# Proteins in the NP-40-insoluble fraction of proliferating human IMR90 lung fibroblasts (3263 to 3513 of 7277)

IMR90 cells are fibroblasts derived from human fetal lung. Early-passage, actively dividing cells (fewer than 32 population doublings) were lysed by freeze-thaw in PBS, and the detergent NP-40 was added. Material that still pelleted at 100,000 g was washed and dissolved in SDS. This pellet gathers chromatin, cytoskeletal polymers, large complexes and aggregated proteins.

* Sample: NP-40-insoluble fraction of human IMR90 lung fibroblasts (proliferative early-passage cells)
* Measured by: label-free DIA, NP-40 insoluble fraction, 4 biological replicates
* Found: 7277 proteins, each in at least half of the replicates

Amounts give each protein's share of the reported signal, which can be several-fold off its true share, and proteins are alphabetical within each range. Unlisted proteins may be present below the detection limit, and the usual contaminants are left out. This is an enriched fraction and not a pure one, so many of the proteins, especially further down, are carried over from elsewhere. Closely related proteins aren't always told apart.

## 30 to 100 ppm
1-acylglycerol-3-phosphate O-acyltransferase ABHD5 (ABHD5); Acyl-coenzyme A thioesterase 1 (ACOT1); ATPase family gene 2 protein homolog A (AFG2A); 1-acyl-sn-glycerol-3-phosphate acyltransferase delta (AGPAT4); A-kinase anchor protein 8-like (AKAP8L); Aflatoxin B1 aldehyde reductase member 2 (AKR7A2); RAC-beta serine/threonine-protein kinase (AKT2); Aldehyde dehydrogenase family 3 member A2 (ALDH3A2); E3 ubiquitin-protein ligase AMFR (AMFR); AMP deaminase 2 (AMPD2); Ankyrin repeat and KH domain-containing protein 1 (ANKHD1); Apoptotic protease-activating factor 1 (APAF1); Apolipoprotein E (APOE); Arf-GAP with Rho-GAP domain, ANK repeat and PH domain-containing protein 1 (ARAP1); ADP-ribosylation factor GTPase-activating protein 1 (ARFGAP1); ADP-ribosylation factor-like protein 5B (ARL5B); Beta-1,4-glucuronyltransferase 1 (B4GAT1); Bcl-2 homologous antagonist/killer (BAK1); Transcription factor IIIB 90 kDa subunit (BRF1).
C1GALT1-specific chaperone 1 (C1GALT1C1); Uncharacterized protein C1orf198 (C1orf198); C2 domain-containing protein 5 (C2CD5); Complement C3 (C3); Calumenin (CALU); Calmodulin-lysine N-methyltransferase (CAMKMT); Soluble calcium-activated nucleotidase 1 (CANT1); Cysteine--tRNA ligase, cytoplasmic (CARS1); E3 ubiquitin-protein ligase CBL (CBL); Coiled-coil and C2 domain-containing protein 1B (CC2D1B); Coiled-coil domain-containing protein 127 (CCDC127); Coiled-coil domain-containing protein 50 (CCDC50); Cyclin-Y (CCNY); Cadherin-11 (CDH11); Cyclin-dependent kinase 14 (CDK14); CCAAT/enhancer-binding protein beta (CEBPB); Rab proteins geranylgeranyltransferase component A 1 (CHM); CLIP-associating protein 1 (CLASP2); CAP-Gly domain-containing linker protein 2 (CLIP2).
UMP-CMP kinase (CMPK1); Collagen alpha-1(XVI) chain (COL16A1); COMM domain-containing protein 2 (COMMD2); COMM domain-containing protein 3 (COMMD3); Atypical kinase COQ8B, mitochondrial (COQ8B); Cleavage and polyadenylation specificity factor subunit 3 (CPSF3); Cysteine-rich secretory protein LCCL domain-containing 2 (CRISPLD2); Crooked neck-like protein 1 (CRNKL1); Cystatin-B (CSTB); Cytohesin-3 (CYTH3); Death-associated protein kinase 3 (DAPK3); L-xylulose reductase (DCXR); N(G),N(G)-dimethylarginine dimethylaminohydrolase 1 (DDAH1); Probable ATP-dependent RNA helicase DDX20 (DDX20); ATP-dependent RNA helicase DDX42 (DDX42); ATP-dependent RNA helicase DDX55 (DDX55); Sphingolipid delta(4)-desaturase DES1 (DEGS1); DENN domain-containing protein 2B (DENND2B); Desumoylating isopeptidase 1 (DESI1).
Pre-mRNA-splicing factor ATP-dependent RNA helicase DHX16 (DHX16); Protein diaphanous homolog 1 (DIAPH1); Protein diaphanous homolog 2 (DIAPH2); DnaJ homolog subfamily C member 16 (DNAJC16); Dynamin-1 (DNM1); Deoxyhypusine hydroxylase (DOHH); Dual specificity protein phosphatase 12 (DUSP12); Transmembrane 9 superfamily member (E9PSI1); Polycomb protein EED (EED); EH domain-containing protein 3 (EHD3); eIF-2-alpha kinase GCN2 (EIF2AK4); Protein enabled homolog (ENAH); Epidermal growth factor receptor kinase substrate 8 (EPS8); Endoplasmic reticulum lectin 1 (ERLEC1); Constitutive coactivator of peroxisome proliferator-activated receptor gamma (FAM120B); IgG receptor FcRn large subunit p51 (FCGRT); Peptidyl-prolyl cis-trans isomerase FKBP5 (FKBP5); Peptidyl-prolyl cis-trans isomerase FKBP9 (FKBP9); Forkhead box protein F1 (FOXF1).
FERM domain-containing protein 4A (FRMD4A); Grancalcin (GCA); Golgi to ER traffic protein 4 homolog (GET4); Ribosome-releasing factor 2, mitochondrial (GFM2); Glycoprotein integral membrane protein 1 (GINM1); mRNA export factor GLE1 (GLE1); Dihydroxyacetone phosphate acyltransferase (GNPAT); Aspartate aminotransferase, mitochondrial (GOT2); General transcription factor IIH subunit 4 (GTF2H4); GTP-binding protein 10 (GTPBP10); Glucoside xylosyltransferase 2 (GXYLT2); Hydroxyacyl-coenzyme A dehydrogenase, mitochondrial (HADH); Histone deacetylase 7 (HDAC7); High mobility group protein B3 (HMGB3); Histamine H1 receptor (HRH1); Heat shock 70 kDa protein 4 (HSPA4); Hypoxia up-regulated protein 1 (HYOU1); Inositol polyphosphate 1-phosphatase (INPP1); Integrator complex subunit 4 (INTS4).
Immunity-related GTPase family Q protein (IRGQ); Integrin alpha-6 (ITGA6); Isovaleryl-CoA dehydrogenase, mitochondrial (IVD); Junctional adhesion molecule C (JAM3); Kelch repeat and BTB domain-containing protein 6 (KBTBD6); Kelch-like protein 21 (KLHL21); Laminin subunit beta-2 (LAMB2); La-related protein 7 (LARP7); LHFPL tetraspan subfamily member 6 protein (LHFPL6); LIM domain-containing protein 1 (LIMD1); Leucine-rich repeat and calponin homology domain-containing protein 4 (LRCH4); Leucine-rich repeat-containing protein 17 (LRRC17); Mitogen-activated protein kinase kinase kinase 20 (MAP3K20); Serine/threonine-protein kinase MARK2 (MARK2); Matrilin-2 (MATN2); Nucleotidyltransferase MB21D2 (MB21D2); MAPK regulated corepressor interacting protein 2 (MCRIP2); Mediator of RNA polymerase II transcription subunit 15 (MED15); Alpha-1,3-mannosyl-glycoprotein 4-beta-N-acetylglucosaminyltransferase B (MGAT4B).
Methylated-DNA--protein-cysteine methyltransferase (MGMT); Target of rapamycin complex subunit LST8 (MLST8); Neprilysin (MME); MOB kinase activator 2 (MOB2); 55 kDa erythrocyte membrane protein (MPP1); Mitochondrial inner membrane protein Mpv17 (MPV17); Metastasis-associated protein MTA3 (MTA3); Myeloid-derived growth factor (MYDGF); N-alpha-acetyltransferase 35, NatC auxiliary subunit (NAA35); Nucleoporin NDC1 (NDC1); Nuclear distribution protein nudE-like 1 (NDEL1); NADH dehydrogenase [ubiquinone] flavoprotein 3, mitochondrial (NDUFV3); Ribosome quality control complex subunit NEMF (NEMF); Nuclear factor NF-kappa-B p105 subunit (NFKB1); Deaminated glutathione amidase (NIT1); Sterol-4-alpha-carboxylate 3-dehydrogenase, decarboxylating (NSDHL); Nucleobindin-1 (NUCB1); Nuclear pore glycoprotein p62 (NUP62); Dehydrodolichyl diphosphate synthase complex subunit NUS1 (NUS1).
Origin recognition complex subunit 6 (ORC6); Oxysterol-binding protein-related protein 3 (OSBPL3); tRNA N6-adenosine threonylcarbamoyltransferase, mitochondrial (OSGEPL1); Oxytocin receptor (OXTR); Protein PALS1 (PALS1); Pannexin-1 (PANX1); Presenilin-associated rhomboid-like protein, mitochondrial (PARL); Poly(rC)-binding protein 4 (PCBP4); Protein-L-isoaspartate(D-aspartate) O-methyltransferase (PCMT1); Ethanolamine-phosphate cytidylyltransferase (PCYT2); Programmed cell death protein 10 (PDCD10); Astrocytic phosphoprotein PEA-15 (PEA15); Peroxisome biogenesis factor 2 (PEX2); GPI-N-acetylgalactosamine transferase PGAP4 (PGAP4); Glucose 1,6-bisphosphate synthase (PGM2L1); Sesquipedalian-1 (PHETA1); PH-interacting protein (PHIP); 14 kDa phosphohistidine phosphatase (PHPT1); Phosphatidylinositol 3-kinase catalytic subunit type 3 (PIK3C3).
Tissue-type plasminogen activator (PLAT); DNA polymerase alpha catalytic subunit (POLA1); DNA-directed RNA polymerase II subunit RPB9 (POLR2I); DNA-directed RNA polymerase III subunit RPC3 (POLR3C); DNA-directed RNA polymerase III subunit RPC4 (POLR3D); Paraoxonase (PON2); RelA-associated inhibitor (PPP1R13L); Serine/threonine-protein phosphatase 2A 55 kDa regulatory subunit B delta isoform (PPP2R2D); Serine/threonine-protein phosphatase 2A 56 kDa regulatory subunit gamma isoform (PPP2R5C); Serine/threonine-protein phosphatase 4 regulatory subunit 3A (PPP4R3A); PR domain zinc finger protein 2 (PRDM2); Protein PRRC2C (PRRC2C); Receptor-type tyrosine-protein phosphatase kappa (PTPRK); Sulfhydryl oxidase 2 (QSOX2); Queuine tRNA-ribosyltransferase catalytic subunit 1 (QTRT1); E3 ubiquitin-protein ligase RAD18 (RAD18); RNA-binding protein 4B (RBM4B); RNA-binding motif, single-stranded-interacting protein 3 (RBMS3); RELT-like protein 1 (RELL1).
Antiviral innate immune response receptor RIG-I (RIGI); Regulator of MON1-CCZ1 complex (RMC1); E3 ubiquitin ligase RNF121 (RNF121); E3 ubiquitin-protein ligase RNF31 (RNF31); E3 ubiquitin-protein ligase BRE1B (RNF40); Replication protein A 14 kDa subunit (RPA3); RNA polymerase II-associated protein 3 (RPAP3); Regulation of nuclear pre-mRNA domain-containing protein 1A (RPRD1A); Ras suppressor protein 1 (RSU1); RUN and FYVE domain-containing protein 1 (RUFY1); Protein SAAL1 (SAAL1); Deoxynucleoside triphosphate triphosphohydrolase SAMHD1 (SAMHD1); Histone deacetylase complex subunit SAP130 (SAP130); Protein transport protein Sec23B (SEC23B); SEC23-interacting protein (SEC23IP); Nucleoporin SEH1 (SEH1L); Semaphorin-7A (SEMA7A); Splicing factor 1 (SF1); Splicing factor 3A subunit 2 (SF3A2).
Sphingosine-1-phosphate phosphatase 1 (SGPP1); Sharpin (SHARPIN); Nucleotide exchange factor SIL1 (SIL1); NAD-dependent protein deacetylase sirtuin-2 (SIRT2); S-phase kinase-associated protein 2 (SKP2); Monocarboxylate transporter 1 (SLC16A1); Mitochondrial glutathione transporter SLC25A40 (SLC25A40); Anion exchange protein 2 (SLC4A2); Sodium bicarbonate cotransporter 3 (SLC4A7); Transporter (SLC6A6); STE20-like serine/threonine-protein kinase (SLK); Ribosome biogenesis protein SLX9 homolog (SLX9); Sorting nexin-33 (SNX33); Sorting nexin-6 (SNX6); Sortilin (SORT1); Sushi repeat-containing protein SRPX2 (SRPX2); Cohesin subunit SA-2 (STAG2); Starch-binding domain-containing protein 1 (STBD1); Metalloreductase STEAP2 (STEAP2).
Striatin-4 (STRN4); Surfeit locus protein 1 (SURF1); Histone-lysine N-methyltransferase SUV39H1 (SUV39H1); TGF-beta-activated kinase 1 and MAP3K7-binding protein 1 (TAB1); RISC-loading complex subunit TARBP2 (TARBP2); Transcription elongation regulator 1 (TCERG1); Ribosome quality control complex subunit TCF25 (TCF25); Transforming growth factor beta-1 proprotein (TGFB1); THUMP domain-containing protein 1 (THUMPD1); Fructose-2,6-bisphosphatase TIGAR (TIGAR); TLE family member 5 (TLE5); Transmembrane and coiled-coil domain-containing protein 3 (TMCO3); Transmembrane protein 104 (TMEM104); Membralin (TMEM259); Transmembrane protein 41A (TMEM41A); Transmembrane protein 44 (TMEM44); Nucleoprotein TPR (TPR); Trafficking protein particle complex subunit 8 (TRAPPC8); Thyrotropin-releasing hormone-degrading ectoenzyme (TRHDE).
E3 ubiquitin-protein ligase TRIM33 (TRIM33); Testis-specific Y-encoded-like protein 5 (TSPYL5); TELO2-interacting protein 1 homolog (TTI1); Tuftelin (TUFT1); Ubiquitin-like modifier-activating enzyme 5 (UBA5); Ubiquitin domain-containing protein UBFD1 (UBFD1); Ubiquitin-like protein 3 (UBL3); Ubiquitin domain-containing protein 1 (UBTD1); Ubiquitin carboxyl-terminal hydrolase 7 (USP7); Vang-like protein 2 (VANGL2); Syndetin (VPS50); Serine/threonine-protein kinase VRK2 (VRK2); WD repeat domain phosphoinositide-interacting protein 3 (WDR45B); ATPase WRNIP1 (WRNIP1); NEDD4-like E3 ubiquitin-protein ligase WWP2 (WWP2); Xaa-Pro aminopeptidase 3 (XPNPEP3); YTH domain-containing family protein 1 (YTHDF1); Zinc finger CCCH domain-containing protein 11A (ZC3H11A); Zinc finger CCCH domain-containing protein 14 (ZC3H14).
Zinc finger CCHC domain-containing protein 3 (ZCCHC3); mRNA decay activator protein ZFP36L1 (ZFP36L1); Zinc finger MYM-type protein 1 (ZMYM1); Zinc finger protein 330 (ZNF330).